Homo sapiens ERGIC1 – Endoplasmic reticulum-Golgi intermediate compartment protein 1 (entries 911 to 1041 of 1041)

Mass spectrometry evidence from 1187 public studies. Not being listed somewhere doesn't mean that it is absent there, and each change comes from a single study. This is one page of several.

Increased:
  formalin-fixed paraffin-embedded non-small cell lung cancer tissue; lung adenocarcinoma vs squamous cell carcinoma: 1.7× (n=14)
  monocyte-derived myeloid cells from healthy human blood donors vs monocytes from healthy human blood donors; M1 macrophages vs monocytes: 3.7× (n=3)
  monocyte-derived myeloid cells from healthy human blood donors vs monocytes from healthy human blood donors; M2 macrophages vs monocytes: 3.4× (n=3)
  human MCF-7 breast cancer cells FACS-sorted from 3D spheroids; co-culture with neural progenitor cells vs spheroids alone: 1.5× (n=4)
  human MCF7 breast cancer cells; long-term estrogen-deprived (LTED) vs parental, both serum-starved and unstimulated: 1.5× (n=3)
  human MCF7 breast cancer cells; tamoxifen-resistant (TAMR) vs parental, both serum-starved and unstimulated: 2.5× (n=3)
  human MCF7 breast cancer cells; tamoxifen-resistant (TAMR) cells with 4-hydroxytamoxifen vs parental cells in normal medium: 2.4× (n=3)
  human MCF7 breast cancer cells; long-term estrogen deprivation vs parental regular medium: 1.6× (n=3)
  human MDA-MB-231 breast cancer cells; palbociclib (7 days) vs DMSO, in serum-containing medium: 2.3× (n=2)
  human MDA-MB-231 breast cancer cells; palbociclib (7 days) vs DMSO, serum-free medium for the last 24 h: 2.3× (n=3)
  3D neural stem cell spheroids derived from human SBAD2 iPSCs by neural induction vs human SBAD2 induced pluripotent stem cells; day 21 neural stem cells vs day 0 iPSCs: 2.7× (n=5)
  pancreatic cells differentiated in vitro from human embryonic stem cell line HUES8; day 59 duct-like organoids vs day 13 pancreatic progenitors: 1.7× (n=3)
  human PaTu-8902 pancreatic cancer cells; 5 uM brequinar (7 days) vs DMSO: 1.4× (n=3)
  human PaTu-8988T pancreatic cancer cells; 5 uM brequinar (24 h) vs DMSO: 1.3× (n=3)
  human ReNcell neural stem cells differentiated into neurons; day 8 vs day 0 of neuronal induction, 2D culture: 1.5× (n=2)
  human ReNcell neural stem cells differentiated into neurons; day 18 vs day 0 of neuronal induction, 2D culture: 1.5× (n=2)
  human ReNcell neural stem cells differentiated into neurons; day 8 vs day 0 of neuronal induction, 3D culture: 1.4× (n=2)
  human ReNcell neural stem cells differentiated into neurons; day 18 vs day 0 of neuronal induction, 3D culture: 1.7× (n=2)
  human RPE1 cells arrested in G1 with palbociclib; palbociclib 6 days vs 2 days: 1.6× (n=3)
  human SH-SY5Y neuroblastoma cells; retinoic acid in 10% FBS for 6 days vs undifferentiated: 2.2× (n=3)
  human SH-SY5Y neuroblastoma cells; retinoic acid in 3% FBS for 6 days vs undifferentiated: 1.8× (n=3)
  PMA-differentiated human THP-1 macrophages vs human THP-1 cells; PMA-differentiated M0 macrophages vs undifferentiated THP-1 monocytes: 6.4× (n=3)
  human naive pluripotent stem cells differentiated in 2D culture toward trophectoderm; 2% DMSO vs N2B27 medium without DMSO: 1.7×
  human U937 promonocytic cells; DON vs untreated: 1.5× (n=3)
  human U937 promonocytic cells; DON plus prostratin vs untreated: 1.5× (n=3)
  human WaGa Merkel cell carcinoma cells; TA shRNA knockdown vs no knockdown, both with doxycycline for 9 days: 1.5× (n=3)
  human WaGa Merkel cell carcinoma cells; TA shRNA knockdown vs wild type (10 days): 1.7× (n=3)
  human WERI-RB1 retinoblastoma cells; etoposide-resistant WERI-ETOR vs parental WERI-RB1: 1.6× (n=5)
  human WI-38 fibroblast cells; aging vs control: 1.9×

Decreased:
  human A1847 ovarian cancer cells; dBET6-resistant vs parental: 2.8× (n=4)
  human A1847 ovarian cancer cells; thalidomide-degrader-resistant vs parental: 2.3× (n=4)
  human A375 melanoma cells; BRAF inhibitor-resistant vs sensitive A375 cells: 2.1× (n=3)
  human acute myeloid leukaemia cells; TGS1 knockdown vs control shRNA: 1.6× (n=3)
  primary B cells isolated from human peripheral blood and cultured; EBV infection (4 days) vs uninfected: 2× (n=3)
  primary B cells isolated from human peripheral blood and cultured; EBV infection (7 days) vs uninfected: 1.9× (n=3)
  chromatin fraction of human BLaER1 cells; 24 h after induction vs uninduced, both DMSO vehicle: 1.6× (n=3)
  human BT-549 breast cancer cells vs human MCF-10A breast epithelial cells; BT-549 triple-negative breast cancer cells vs non-tumorigenic MCF-10A cells: 2.4× (n=9)
  engineered cardiac microtissues from human embryonic stem cell-derived cardiomyocytes and fibroblasts; hESC-macrophage engraftment vs no macrophages, day 3: 1.6× (n=7)
  primary chronic lymphocytic leukemia B cells from peripheral blood of patients, cultured ex vivo; 96 h after BCR stimulation vs before stimulation: 1.8× (n=6)
  colon tissue of patients with metastatic colorectal cancer; primary colorectal carcinoma vs normal adjacent mucosa: 2.8× (n=4)
  primary human coronary artery endothelial cells cultured for 7 days; 1% O2 vs 20% O2 for 7 days: 1.5× (n=5)
  cultured human cells (FamC set); Torin vs DMSO: 1.4× (n=4)
  laser-microdissected epithelial cells from human fallopian tube lesions and high-grade serous carcinoma; invasive carcinoma vs FOXJ1-negative epithelium: 1.6× (n=6)
  immature hepatocytes (day 16 of differentiation) derived from human embryonic stem cells; HNF4A DNA-binding domain deletion vs wild type, at day 16: 2.2× (n=4)
  human HT-29 colorectal adenocarcinoma cells; 25 µM mitragynine (24 h) vs DMSO vehicle: 1.7× (n=5)
  human HT-29 colorectal adenocarcinoma cells; 50 µM mitragynine (24 h) vs DMSO vehicle: 1.5× (n=5)
  polysomes isolated from human Huh7 cells; poliovirus (4 h) vs mock: quantified only in Mock (n=3)
  human induced pluripotent stem cells 201B7 vs human dermal fibroblasts HDF1388 in culture; iPSC 201B7 vs parental dermal fibroblasts: 5.1× (n=3)
  human induced pluripotent stem cells differentiated into keratinocytes in culture; passage 0 vs day 17 of differentiation: 1.8× (n=5)
  liver tissue from patients with hepatocellular carcinoma; hepatocellular carcinoma tumor vs adjacent non-tumor tissue: 2.1× (n=124)
  formalin-fixed paraffin-embedded liver tissue from patients with hepatocellular carcinoma; lymphocyte-rich hepatocellular carcinoma vs adjacent normal tissue: 2.1× (n=13)
  early-stage non-small cell lung cancer tumours; squamous cell carcinoma vs adenocarcinoma: 1.4× (n=32)
  early-stage non-small cell lung cancer tumours; large cell neuroendocrine carcinoma vs adenocarcinoma: 1.5× (n=10)
  primary non-small cell lung tumours from patients; squamous cell carcinoma vs adenocarcinoma: 3.1× (n=24)
  human MDA-MB-231 breast cancer cells vs human MCF-10A breast epithelial cells; MDA-MB-231 triple-negative breast cancer cells vs non-tumorigenic MCF-10A cells: 5.8× (n=9)
  WHO grade I meningioma tumour tissue from patients; formalin-fixed paraffin-embedded vs fresh frozen preservation: 1.5× (n=8)
  human MM.1S multiple myeloma cells; pomalidomide (24 h) vs DMSO: 1.4× (n=2)
  human RKO colon carcinoma cells; vemurafenib-resistant vs vemurafenib-sensitive parental cells: 2.5× (n=7)
  human SKOV3-IP1 ovarian cancer cells; 500 nM decitabine vs untreated: 1.6× (n=3)
  sonicate fluid from arthroplasty components removed at revision surgery from people; periprosthetic joint infection vs non-infectious arthroplasty failure: 2.2× (n=24)
  human U-2 OS osteosarcoma cells; 32 °C vs 37 °C in non-silencing control cells: 1.7× (n=4)
  human U-2 OS osteosarcoma cells; 32 °C vs 37 °C in CPSF6 knockdown cells: 1.7× (n=4)

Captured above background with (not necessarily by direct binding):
  anti-HA pull-downs from human A549 cells constitutively expressing HA-tagged proteins; HA-ATL3 pull-down vs HA tag alone, mock-infected: 12× (n=4)
  anti-HA pull-downs from human A549 cells constitutively expressing HA-tagged proteins; HA-calnexin pull-down vs HA tag alone, mock-infected: 26× (n=4)
  anti-HA pull-downs from human A549 cells constitutively expressing HA-tagged proteins; HA-ATL3 pull-down vs HA tag alone, dengue virus 2 infected: 15× (n=4)
  anti-HA pull-downs of ER-enriched post-mitochondrial fractions from human A549 cells; calnexin-HA pull-down vs untagged-cell pull-down, mock-infected: 5.5× (n=6)
  anti-FLAG pull-downs from human BT-12 atypical teratoid rhabdoid tumor cells; 3xFLAG-AMBRA1 pull-down vs 3xFLAG alone: 2.2× (n=5)
  anti-FLAG pull-downs from human CHLA-266 atypical teratoid rhabdoid tumor cells; 3xFLAG-AMBRA1 pull-down vs 3xFLAG alone, both with pevonedistat: 2.2× (n=5)
  GFP-Trap pull-downs from human cells expressing GFP-RPB1; GFP-RPB1 pull-down vs blocked beads, UV-irradiated wild-type cells: 2.1× (n=4)
  GFP pull-downs from human cultured epithelial cells; TXNDC15-GFP pull-down vs control IP: 8.4× (n=2)
  neutravidin pull-downs of clicked probe-labeled proteins from human epithelial cancer cells; x-alk-TA probe with UV vs without UV: 2.3× (n=4)
  anti-HA pull-downs from human glioblastoma cells; CD47 pull-down vs control vector: 2.8× (n=3)
  Sec61b pull-downs from human HEK293 cells; wild-type Sec61b pull-down vs control pull-down: 16× (n=2)
  Sec61b pull-downs from human HEK293 cells; wild-type Sec61b pull-down with ER stress-inducing drug vs control pull-down: 14× (n=2)
  Halo-tag affinity purifications from transiently transfected human 293T cells; Halo-SAP25 del110-119 pull-down vs Halo alone: quantified only in SAP25 del110-119 (n=3)
  probe-labelled, click-enriched proteins from human HEK293T cells overexpressing ZDHHC20; ZDHHC20(Y181G) vs wild-type ZDHHC20, both labelled with 18-Bz probe: quantified only in Y181G mutant (n=4)
  pull-downs of SFB-tagged proteins from human HEK293T cells; SFB-FAM134B pull-down vs SFB-empty pull-down, both with non-targeting siRNA: quantified only in FAM134B NT (n=3)
  streptavidin pull-downs of biotinylated proteins from human HEK293T cells transiently expressing APEX2 fusion proteins; GPER1-APEX2 proximity labelling vs APEX2-NES control: 3.1× (n=3)
  streptavidin pull-downs of biotinylated proteins from human HEK293T cells transiently expressing APEX2 fusion proteins; GPER1-APEX2 with estradiol vs APEX2-NES control: 3× (n=3)
  Af1521 macrodomain pull-downs from human HEK293T cells expressing YFP-PARP14 vs empty control-bead pull-downs from human HEK293T cells expressing YFP-PARP14; Af1521 beads vs empty beads, with wild-type PARP14 expressed: 2.3× (n=5, technical repeats)
  Af1521 macrodomain pull-downs from human HEK293T cells expressing YFP-PARP14 vs empty control-bead pull-downs from human HEK293T cells expressing YFP-PARP14; Af1521 beads vs empty beads, with macrodomain 1 mutant PARP14 expressed: 2.2× (n=5, technical repeats)
  anti-FLAG pull-downs from human HEK293T cells co-expressing PLD3 and FICD; PLD3-FLAG pull-down vs untagged PLD3 control: 12× (n=3)
  anti-FLAG pull-downs from human HEK293T cells co-expressing FICD and PLD3; FICD-FLAG pull-down vs untagged FICD control: 3.1× (n=3)
  anti-FLAG pull-downs from human HEK293T cells expressing dCas9 and a CXCR4-targeting gRNA; MCP-HSF1-VIRF2 pull-down vs unfused MCP pull-down: quantified only in HSF1-VIRF2 (n=4)
  anti-FLAG pull-downs from human HEK293T cells expressing dCas9 and a CXCR4-targeting gRNA; MCP-VIRF2-HSF1 pull-down vs unfused MCP pull-down: quantified only in VIRF2-HSF1 (n=4)
  anti-FLAG pull-downs from human HEK293T cells expressing dCas9 and a CXCR4-targeting gRNA; MCP-MLLx3-HSF1 pull-down vs unfused MCP pull-down: quantified only in MLLx3-HSF1 (n=4)
  anti-FLAG pull-downs from human HEK293T cells expressing dCas9 and a CXCR4-targeting gRNA; MCP-HSF1-BEL1 pull-down vs unfused MCP pull-down: quantified only in HSF1-BEL1 (n=4); this study has 4 more such comparisons
  anti-GFP pull-downs from human MCF-7 cells overexpressing GFP-tagged proteins vs anti-GFP pull-downs from human MCF-7 cells overexpressing GFP; GFP-TSPN6 pull-down vs GFP alone: 5.2× (n=4)
  streptavidin pull-downs of biotinylated proteins from human MRC-5/hTERT lung fibroblasts expressing TurboID fusions; STAT1-TurboID vs TurboID-GFP, no IFN-α2: 6.4× (n=3)
  probe-labelled, click-enriched proteins from human PANC-1 cells overexpressing ZDHHC20; ZDHHC20(Y181G) vs wild-type ZDHHC20, both labelled with 18-Bz probe: quantified only in Y181G mutant (n=4)
  nuclear anti-HSL immunoprecipitates from human preadipocytes vs nuclear anti-IgG immunoprecipitates from human preadipocytes; nuclear HSL immunoprecipitation vs IgG control: quantified only in HSL IP (n=3)
  anti-HA pull-downs from human SH-SY5Y cells stably expressing HA-FLAG-tagged proteins; HA-FLAG-CCNF pull-down vs HA-FLAG-TBC1D7 pull-down: 3× (n=3)
  streptavidin-enriched proteins from human SJSA-1 cells photo-crosslinked with clickable probes; probe 1 vs Navtemadlin alone without probe: quantified only in Probe 1 (n=4)
  streptavidin-enriched proteins from human SJSA-1 cells photo-crosslinked with clickable probes; probe 2 vs Navtemadlin alone without probe: quantified only in Probe 2 (n=4)
  biotin-azide Neutravidin pull-downs of photo-crosslinked probe-labelled proteins from human SJSA-1 cells; OB-b3 probe (1 µM) vs null probe (20 µM): quantified only in OB-b3 probe (n=4)
  biotin-azide Neutravidin pull-downs of photo-crosslinked probe-labelled proteins from human SJSA-1 cells; OP-1 probe (10 µM) vs null probe (20 µM): quantified only in OP-1 probe (n=4)
  biotin-azide Neutravidin pull-downs of photo-crosslinked probe-labelled proteins from human SJSA-1 cells; PP-2 probe (5 µM) vs null probe (20 µM): quantified only in PP-2 probe (n=4)
  streptavidin-type (NeutrAvidin) enrichment of probe-labelled proteins from human SJSA-1 cells; OB-b3 probe vs parent compound OB-b alone: quantified only in probe (n=4)
  biotin-neutravidin enrichments of photo-crosslinked, clicked proteins from human SJSA-1 osteosarcoma cells; probe PP-2 vs parent compound without probe: quantified only in probe (n=4)

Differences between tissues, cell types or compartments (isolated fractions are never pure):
  Homo sapiens; embryonal carcinoma cells vs foreskin fibroblasts: 2.9× lower (n=3)
  Homo sapiens extracellular vesicles; adipocyte-fraction EVs vs stromal vascular fraction EVs: 2.1× higher (n=11)
  Homo sapiens; blood outgrowth endothelial cells vs umbilical vein endothelial cells, both untreated: 1.8× higher (n=3)
  extracellular vesicles isolated by density gradient from postmortem brain tissue of individuals with Alzheimer's disease; density fraction 4 (endo-lysosomal-enriched EVs) vs fraction 1 (plasma membrane-enriched EVs): 2.2× higher (n=8)
  extracellular vesicles isolated by density gradient from postmortem brain tissue of individuals with Alzheimer's disease; density fraction 7 (mitochondria-enriched EVs) vs fraction 4 (endo-lysosomal-enriched EVs): 1.9× higher (n=8)
  extracellular vesicles isolated by density gradient from postmortem brain tissue of individuals with Alzheimer's disease; density fraction 8 vs fraction 1: 5.6× higher (n=5)
  archival FFPE triple-negative breast cancer tissue, laser-microdissected cellular neighborhoods; immune-enriched vs tumor-enriched cellular neighborhood: 1.6× lower (n=4)
  Homo sapiens; cancer-associated fibroblasts vs cancer cell lines: 3.6× higher (n=3)
  Homo sapiens CD4+ T cells; membrane/organelle fraction vs cytosol, resting cells: 4.1× higher (n=3)
  cortical brain tissue of healthy adult humans; isolated cerebral vessels vs bulk cortical tissue: 6.1× higher (n=4)
  Homo sapiens; embryonic stem cells vs foreskin fibroblasts: 3.7× lower (n=3)
  laser-microdissected epithelial cells from human fallopian tube lesions and high-grade serous carcinoma; FOXJ1-positive vs FOXJ1-negative epithelium: 2.2× lower (n=25)
  Homo sapiens; fibroblasts vs embryonic stem cells: 4.6× higher (n=3)
  Homo sapiens; fibroblasts vs iPSCs: 3.2× higher (n=3)
  Homo sapiens; foreskin fibroblasts vs H9 embryonic stem cells: 2.5× higher (n=3)
  Homo sapiens; foreskin fibroblasts vs HS980 embryonic stem cells: 3.5× higher (n=3)
  Homo sapiens foreskin fibroblasts; nuclear vs cytoplasmic fraction, mock-infected: 3.3× lower (n=3)
  Homo sapiens; HCT116 vs HCT15 cells, both with BSA vehicle: 2.2× higher (n=6)
  human HEK293T cells expressing cleavable epitope-tagged REEP5; microsomes vs cell lysate: 2.7× higher (n=3)
  human HEK293T cells expressing cleavable epitope-tagged SEC61b; microsomes vs cell lysate: 2.9× higher (n=3)
  Homo sapiens; HT-29 cells vs iPSCs: 1.8× higher (n=3)
  Homo sapiens; Huh-7 Lunet hepatoma cells vs HEK293 cells: 1.6× higher (n=4)
  Homo sapiens; HUVECs vs iPSCs: 4.1× higher (n=3)
  Homo sapiens; hiPS cells vs HEK293 cells, both carrying inducible KRAB-dCas9: 5.2× higher (n=3)
  Homo sapiens; KURAMOCHI vs NIHOVCAR3 cells: 1.8× higher (n=6)
  Homo sapiens; liver sinusoidal endothelial cells vs hepatocytes: 6.2× lower (n=3)
  extracellular vesicles from human MDA-MB-231 breast cancer cells; MoVes vs small EVs: 13× higher (n=3)
  Homo sapiens; hSYN1::dTomato+ neurons vs SOX2::EGFP+ progenitors at day 40: 1.3× lower (n=3)
  Homo sapiens; hSYN1::dTomato+ neurons vs SOX2::EGFP+ progenitors at day 120: 1.3× higher (n=3)
  Homo sapiens; stroma vs tumor epithelium: 1.7× lower (n=15)
  Homo sapiens; PC3 vs 22RV1 cells, both vehicle controls in full medium: 2.8× lower (n=2)
  Homo sapiens cell surface; RS4;11 B-ALL cells vs EBV B lymphoblastoid cells: 2.5× higher (n=3)